== Dnajc8 (DnaJ-like subfamily C member 8) in Cricetulus griseus [G3H1Z4] ==

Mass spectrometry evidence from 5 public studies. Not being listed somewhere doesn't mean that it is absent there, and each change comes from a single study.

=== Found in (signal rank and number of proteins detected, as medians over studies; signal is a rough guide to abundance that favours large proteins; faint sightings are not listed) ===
- CHO cells — #410 of 1100 (1 study)
- CHO-K1 cells — #790 of 3700 (4 studies, 370 to 1700)
- CHO-K1GS cells — #1200 of 4700 (1 study)